Title: Aadac (Arylacetamide deacetylase), Rattus norvegicus [Q9QZH8]

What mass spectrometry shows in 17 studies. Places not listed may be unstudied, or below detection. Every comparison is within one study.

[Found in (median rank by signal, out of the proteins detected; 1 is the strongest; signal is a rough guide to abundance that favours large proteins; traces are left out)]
primary hepatocytes — no. 390 of 2200 (1 study)
liver — no. 710 of 3300 (12 studies, middle half 580 to 1000)
liver microtissues — no. 480 of 880 (1 study)
kidney tubules — no. 1900 of 5900 (1 study)
glomerulus — no. 2800 of 6200 (1 study)
kidney — no. 4700 of 7600 (2 studies, 4600 to 4900)

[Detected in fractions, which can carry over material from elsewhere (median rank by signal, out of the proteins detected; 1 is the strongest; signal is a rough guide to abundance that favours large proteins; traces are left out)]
liver, microsomes — no. 410 of 5400 (1 study)

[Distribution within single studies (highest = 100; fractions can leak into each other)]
liver 100, kidney 11

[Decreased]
liver of adult male Sprague-Dawley rats fed a standard diet | high-dose disulfiram vs control diet | 2.2x (n=8)

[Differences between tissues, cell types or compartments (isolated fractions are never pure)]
Rattus norvegicus | brain vs liver | quantified only in liver (n=3)
Rattus norvegicus | kidney vs liver | quantified only in liver (n=3)
Rattus norvegicus | tubules vs glomeruli, after ex vivo perifusion | 2.8x higher (n=3)
Rattus norvegicus | liver vs brain | quantified only in liver (n=8, technical repeats)
Rattus norvegicus | testis vs liver, both fresh frozen | quantified only in liver frozen (n=4)
Rattus norvegicus | testis vs liver | quantified only in liver (n=3)